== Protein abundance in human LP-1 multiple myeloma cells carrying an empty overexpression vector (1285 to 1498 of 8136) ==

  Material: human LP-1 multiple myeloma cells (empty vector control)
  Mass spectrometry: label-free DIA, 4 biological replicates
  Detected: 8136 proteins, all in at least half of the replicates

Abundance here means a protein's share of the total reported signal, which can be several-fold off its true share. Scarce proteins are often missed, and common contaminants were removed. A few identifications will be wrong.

1285. RXRB, Retinoic acid receptor RXR-beta | 110 ppm
1286. TIPRL, TIP41-like protein | 110 ppm
1287. ANKH, Mineralization regulator ANKH | 110 ppm
1288. AASDHPPT, L-aminoadipate-semialdehyde dehydrogenase-phosphopantetheinyl transferase | 110 ppm
1289. OGDH, 2-oxoglutarate dehydrogenase complex component E1 | 110 ppm
1290. FKBP8, Peptidyl-prolyl cis-trans isomerase FKBP8 | 110 ppm
1291. PPP1R7, Protein phosphatase 1 regulatory subunit 7 | 110 ppm
1292. CRKL, Crk-like protein | 110 ppm
1293. EML4, Echinoderm microtubule-associated protein-like 4 | 110 ppm
1294. NDUFS3, NADH dehydrogenase [ubiquinone] iron-sulfur protein 3, mitochondrial | 110 ppm
1295. PSMF1, Proteasome inhibitor PI31 subunit | 110 ppm
1296. NUP155, Nuclear pore complex protein Nup155 | 110 ppm
1297. AP2A1, AP-2 complex subunit alpha-1 | 110 ppm
1298. POLR2A, DNA-directed RNA polymerase II subunit RPB1 | 110 ppm
1299. PIP4K2A, Phosphatidylinositol 5-phosphate 4-kinase type-2 alpha | 110 ppm
1300. CD44, CD44 antigen | 110 ppm
1301. NDUFA10, NADH dehydrogenase [ubiquinone] 1 alpha subcomplex subunit 10, mitochondrial | 110 ppm
1302. CHD1L, Chromodomain-helicase-DNA-binding protein 1-like | 110 ppm
1303. NUP98, Nuclear pore complex protein Nup98-Nup96 | 110 ppm
1304. MSH6, DNA mismatch repair protein Msh6 | 110 ppm
1305. GLMN, Glomulin | 110 ppm
1306. RFC4, Replication factor C subunit 4 | 110 ppm
1307. DPYSL3, Dihydropyrimidinase-related protein 3 | 110 ppm
1308. U2SURP, U2 snRNP-associated SURP motif-containing protein | 110 ppm
1309. CSTF2, Cleavage stimulation factor subunit 2 | 110 ppm
1310. COX17, Cytochrome c oxidase copper chaperone | 110 ppm
1311. CPSF2, Cleavage and polyadenylation specificity factor subunit 2 | 110 ppm
1312. ATAD3A, ATPase family AAA domain-containing protein 3A | 110 ppm
1313. RECQL, ATP-dependent DNA helicase Q1 | 110 ppm
1314. GGCT, Gamma-glutamylcyclotransferase | 110 ppm
1315. HMGCL, Hydroxymethylglutaryl-CoA lyase, mitochondrial | 110 ppm
1316. FKBP5, Peptidyl-prolyl cis-trans isomerase FKBP5 | 110 ppm
1317. DDX46, Probable ATP-dependent RNA helicase DDX46 | 110 ppm
1318. TOR1AIP1, Torsin-1A-interacting protein 1 | 110 ppm
1319. BAG6, Large proline-rich protein BAG6 | 110 ppm
1320. HSD17B12, Very-long-chain 3-oxoacyl-CoA reductase | 110 ppm
1321. PSMB3, Proteasome subunit beta type-3 | 110 ppm
1322. ANXA4, Annexin A4 | 110 ppm
1323. CLIC4, Chloride intracellular channel protein 4 | 110 ppm
1324. UGP2, UTP--glucose-1-phosphate uridylyltransferase | 110 ppm
1325. COL6A1, Collagen alpha-1(VI) chain | 110 ppm
1326. SUCLG2, Succinate--CoA ligase [GDP-forming] subunit beta, mitochondrial | 110 ppm
1327. PGAM5, Serine/threonine-protein phosphatase PGAM5, mitochondrial | 110 ppm
1328. LGALS8, Galectin-8 | 110 ppm
1329. TMOD3, Tropomodulin-3 | 110 ppm
1330. RAD50, DNA repair protein RAD50 | 110 ppm
1331. NCBP1, Nuclear cap-binding protein subunit 1 | 110 ppm
1332. ARHGAP4, Rho GTPase-activating protein 4 | 110 ppm
1333. ATP5PB, ATP synthase peripheral stalk subunit b, mitochondrial | 110 ppm
1334. FGD3, FYVE, RhoGEF and PH domain-containing protein 3 | 110 ppm
1335. PLOD1, Procollagen-lysine,2-oxoglutarate 5-dioxygenase 1 | 110 ppm
1336. TUBB6, Tubulin beta-6 chain | 110 ppm
1337. XRN2, 5'-3' exoribonuclease 2 | 110 ppm
1338. TMX1, Thioredoxin-related transmembrane protein 1 | 110 ppm
1339. ELAC2, Zinc phosphodiesterase ELAC protein 2 | 110 ppm
1340. RPRD2, Regulation of nuclear pre-mRNA domain-containing protein 2 | 110 ppm
1341. DPP3, Dipeptidyl peptidase 3 | 110 ppm
1342. WBP11, WW domain-binding protein 11 | 110 ppm
1343. SNW1, SNW domain-containing protein 1 | 110 ppm
1344. NPLOC4, Nuclear protein localization protein 4 homolog | 110 ppm
1345. SNX2, Sorting nexin-2 | 110 ppm
1346. TMT1A, Thiol S-methyltransferase TMT1A | 110 ppm
1347. PPP1R2, Protein phosphatase inhibitor 2 | 100 ppm
1348. COLGALT1, Procollagen galactosyltransferase 1 | 100 ppm
1349. NECTIN1, Nectin-1 | 100 ppm
1350. KCNAB2, Voltage-gated potassium channel subunit beta-2 | 100 ppm
1351. KIF3B, Kinesin-like protein KIF3B | 100 ppm
1352. POLR2H, DNA-directed RNA polymerases I, II, and III subunit RPABC3 | 100 ppm
1353. HDLBP, Vigilin | 100 ppm
1354. OTUB1, Ubiquitin thioesterase OTUB1 | 100 ppm
1355. CTBP1, C-terminal-binding protein 1 | 100 ppm
1356. PGM2, Phosphopentomutase | 100 ppm
1357. PSMD12, 26S proteasome non-ATPase regulatory subunit 12 | 100 ppm
1358. PGK2, Phosphoglycerate kinase 2 | 100 ppm
1359. IMMT, MICOS complex subunit MIC60 | 100 ppm
1360. SPCS2, Signal peptidase complex subunit 2 | 100 ppm
1361. MTREX, Exosome RNA helicase MTR4 | 100 ppm
1362. DNAJC7, DnaJ homolog subfamily C member 7 | 100 ppm
1363. G6PD, Glucose-6-phosphate 1-dehydrogenase | 100 ppm
1364. PRKACA, cAMP-dependent protein kinase catalytic subunit alpha | 100 ppm
1365. ARID1A, AT-rich interactive domain-containing protein 1A | 100 ppm
1366. CAPN2, Calpain-2 catalytic subunit | 100 ppm
1367. GSR, Glutathione reductase, mitochondrial | 100 ppm
1368. DDX19A, ATP-dependent RNA helicase DDX19A | 100 ppm
1369. EBNA1BP2, Probable rRNA-processing protein EBP2 | 100 ppm
1370. SLC2A1, Solute carrier family 2, facilitated glucose transporter member 1 | 100 ppm
1371. PTMA, Prothymosin alpha | 100 ppm
1372. ACIN1, Apoptotic chromatin condensation inducer in the nucleus | 100 ppm
1373. NAE1, NEDD8-activating enzyme E1 regulatory subunit | 100 ppm
1374. CFDP1, Craniofacial development protein 1 | 100 ppm
1375. MYO1E, Unconventional myosin-Ie | 100 ppm
1376. CD59, CD59 glycoprotein | 100 ppm
1377. OXSR1, Serine/threonine-protein kinase OSR1 | 100 ppm
1378. DAP3, Small ribosomal subunit protein mS29 | 100 ppm
1379. NOB1, RNA-binding protein NOB1 | 100 ppm
1380. MRE11, Double-strand break repair protein MRE11 | 100 ppm
1381. MESD, LRP chaperone MESD | 100 ppm
1382. ZC3HAV1, Zinc finger CCCH-type antiviral protein 1 | 100 ppm
1383. CDK1, Cyclin-dependent kinase 1 | 100 ppm
1384. NOP10, H/ACA ribonucleoprotein complex subunit 3 | 100 ppm
1385. TXNRD1, Thioredoxin reductase 1, cytoplasmic | 100 ppm
1386. LYPLA2, Acyl-protein thioesterase 2 | 100 ppm
1387. DSTN, Destrin | 100 ppm
1388. TRMT61A, tRNA (adenine(58)-N(1))-methyltransferase catalytic subunit TRMT61A | 100 ppm
1389. PRPF31, U4/U6 small nuclear ribonucleoprotein Prp31 | 100 ppm
1390. PRPS2, Ribose-phosphate pyrophosphokinase 2 | 100 ppm
1391. DYNC1I2, Cytoplasmic dynein 1 intermediate chain 2 | 100 ppm
1392. POLR2K, DNA-directed RNA polymerases I, II, and III subunit RPABC4 | 100 ppm
1393. SLC25A24, Mitochondrial adenyl nucleotide antiporter SLC25A24 | 100 ppm
1394. HSPA4L, Heat shock 70 kDa protein 4L | 100 ppm
1395. ECPAS, Proteasome adapter and scaffold protein ECM29 | 100 ppm
1396. IQGAP2, Ras GTPase-activating-like protein IQGAP2 | 100 ppm
1397. SSR3, Translocon-associated protein subunit gamma | 100 ppm
1398. CLPP, ATP-dependent Clp protease proteolytic subunit, mitochondrial | 100 ppm
1399. RRP1, Ribosomal RNA processing protein 1 homolog A | 100 ppm
1400. PAIP1, Polyadenylate-binding protein-interacting protein 1 | 100 ppm
1401. SRP19, Signal recognition particle 19 kDa protein | 100 ppm
1402. SMC4, Structural maintenance of chromosomes protein 4 | 100 ppm
1403. RANGAP1, Ran GTPase-activating protein 1 | 100 ppm
1404. GEMIN5, Gem-associated protein 5 | 100 ppm
1405. MLH1, DNA mismatch repair protein Mlh1 | 100 ppm
1406. DBN1, Drebrin | 100 ppm
1407. POLE3, DNA polymerase epsilon subunit 3 | 100 ppm
1408. NPC2, NPC intracellular cholesterol transporter 2 | 100 ppm
1409. POLR2B, DNA-directed RNA polymerase II subunit RPB2 | 100 ppm
1410. YTHDF2, YTH domain-containing family protein 2 | 100 ppm
1411. RBM10, RNA-binding protein 10 | 100 ppm
1412. GLCCI1, Glucocorticoid-induced transcript 1 protein | 100 ppm
1413. CCDC124, Coiled-coil domain-containing protein 124 | 99 ppm
1414. POLR1C, DNA-directed RNA polymerases I and III subunit RPAC1 | 99 ppm
1415. PDXP, Chronophin | 99 ppm
1416. NDUFS6, NADH dehydrogenase [ubiquinone] iron-sulfur protein 6, mitochondrial | 99 ppm
1417. IDH3B, Isocitrate dehydrogenase [NAD] subunit beta, mitochondrial | 99 ppm
1418. TIA1, Cytotoxic granule associated RNA binding protein TIA1 | 99 ppm
1419. RFC2, Replication factor C subunit 2 | 99 ppm
1420. NCOA5, Nuclear receptor coactivator 5 | 99 ppm
1421. MYO9B, Unconventional myosin-IXb | 99 ppm
1422. DDX47, Probable ATP-dependent RNA helicase DDX47 | 99 ppm
1423. CHERP, Calcium homeostasis endoplasmic reticulum protein | 99 ppm
1424. IMPDH1, Inosine-5'-monophosphate dehydrogenase 1 | 98 ppm
1425. DPF2, Zinc finger protein ubi-d4 | 98 ppm
1426. CHMP2A, Charged multivesicular body protein 2a | 98 ppm
1427. IRF2BPL, Probable E3 ubiquitin-protein ligase IRF2BPL | 98 ppm
1428. GFUS, GDP-L-fucose synthase | 98 ppm
1429. COX7A2, Cytochrome c oxidase subunit 7A2, mitochondrial | 98 ppm
1430. RNPEP, Aminopeptidase B | 98 ppm
1431. RRP9, U3 small nucleolar RNA-interacting protein 2 | 98 ppm
1432. GLS, Glutaminase kidney isoform, mitochondrial | 98 ppm
1433. ABT1, Activator of basal transcription 1 | 98 ppm
1434. PRPF3, U4/U6 small nuclear ribonucleoprotein Prp3 | 98 ppm
1435. ARL3, ADP-ribosylation factor-like protein 3 | 98 ppm
1436. NAA10, N-alpha-acetyltransferase 10 | 98 ppm
1437. RMDN1, Regulator of microtubule dynamics protein 1 | 97 ppm
1438. PTPRC, Receptor-type tyrosine-protein phosphatase C | 97 ppm
1439. CUTC, Copper homeostasis protein cutC homolog | 97 ppm
1440. DHFR, Dihydrofolate reductase | 97 ppm
1441. GNB2, Guanine nucleotide-binding protein G(I)/G(S)/G(T) subunit beta-2 | 97 ppm
1442. IDH1, Isocitrate dehydrogenase [NADP] cytoplasmic | 97 ppm
1443. NUP35, Nucleoporin NUP35 | 97 ppm
1444. POFUT1, GDP-fucose protein O-fucosyltransferase 1 | 97 ppm
1445. BYSL, Bystin | 97 ppm
1446. FOXK1, Forkhead box protein K1 | 97 ppm
1447. SORD, Sorbitol dehydrogenase | 97 ppm
1448. PPIP5K2, Inositol hexakisphosphate and diphosphoinositol-pentakisphosphate kinase 2 | 97 ppm
1449. CLPTM1L, Lipid scramblase CLPTM1L | 97 ppm
1450. SLIRP, SRA stem-loop-interacting RNA-binding protein, mitochondrial | 96 ppm
1451. TOMM20, Mitochondrial import receptor subunit TOM20 homolog | 96 ppm
1452. RELA, Transcription factor p65 | 96 ppm
1453. OSTF1, Osteoclast-stimulating factor 1 | 96 ppm
1454. PPID, Peptidyl-prolyl cis-trans isomerase D | 96 ppm
1455. NKTR, NK-tumor recognition protein | 96 ppm
1456. AKR7A2, Aflatoxin B1 aldehyde reductase member 2 | 96 ppm
1457. PGP, Glycerol-3-phosphate phosphatase | 96 ppm
1458. PLIN3, Perilipin-3 | 95 ppm
1459. COPE, Coatomer subunit epsilon | 95 ppm
1460. ESYT1, Extended synaptotagmin-1 | 95 ppm
1461. PGM1, Phosphoglucomutase-1 | 95 ppm
1462. NUP62, Nuclear pore glycoprotein p62 | 95 ppm
1463. EXOSC6, Exosome complex component MTR3 | 95 ppm
1464. SQOR, Sulfide:quinone oxidoreductase, mitochondrial | 95 ppm
1465. AMPD2, AMP deaminase 2 | 95 ppm
1466. PPME1, Protein phosphatase methylesterase 1 | 95 ppm
1467. SMCHD1, Structural maintenance of chromosomes flexible hinge domain-containing protein 1 | 95 ppm
1468. CELF2, CUGBP Elav-like family member 2 | 94 ppm
1469. EEF1E1, Eukaryotic translation elongation factor 1 epsilon-1 | 94 ppm
1470. TKFC, Triokinase/FMN cyclase | 94 ppm
1471. RRP1B, Ribosomal RNA processing protein 1 homolog B | 94 ppm
1472. DNAJB11, DnaJ homolog subfamily B member 11 | 94 ppm
1473. ATAD2, ATPase family AAA domain-containing protein 2 | 94 ppm
1474. DNPEP, Aspartyl aminopeptidase | 94 ppm
1475. RING1, E3 ubiquitin-protein ligase RING1 | 94 ppm
1476. CSTF3, Cleavage stimulation factor subunit 3 | 94 ppm
1477. SCFD1, Sec1 family domain-containing protein 1 | 94 ppm
1478. NDUFS7, NADH dehydrogenase [ubiquinone] iron-sulfur protein 7, mitochondrial | 94 ppm
1479. UFL1, E3 UFM1-protein ligase 1 | 94 ppm
1480. OGA, Protein O-GlcNAcase | 94 ppm
1481. MRPL49, Large ribosomal subunit protein mL49 | 94 ppm
1482. PYGB, Glycogen phosphorylase, brain form | 94 ppm
1483. COPS8, COP9 signalosome complex subunit 8 | 94 ppm
1484. HGS, Hepatocyte growth factor-regulated tyrosine kinase substrate | 94 ppm
1485. CSNK1A1, Casein kinase I isoform alpha | 94 ppm
1486. DIAPH1, Protein diaphanous homolog 1 | 94 ppm
1487. CHRAC1, Chromatin accessibility complex protein 1 | 93 ppm
1488. LAMTOR3, Ragulator complex protein LAMTOR3 | 93 ppm
1489. F13A1, Coagulation factor XIII A chain | 93 ppm
1490. PREB, Guanine nucleotide-exchange factor SEC12 | 93 ppm
1491. SLC7A5, Large neutral amino acids transporter small subunit 1 | 93 ppm
1492. EXOSC3, Exosome complex component RRP40 | 93 ppm
1493. GALK1, Galactokinase | 93 ppm
1494. SNX3, Sorting nexin-3 | 93 ppm
1495. LSS, Lanosterol synthase | 93 ppm
1496. NRDC, Nardilysin | 93 ppm
1497. CEBPZ, CCAAT/enhancer-binding protein zeta | 93 ppm
1498. ATP6V1G1, V-type proton ATPase subunit G 1 | 93 ppm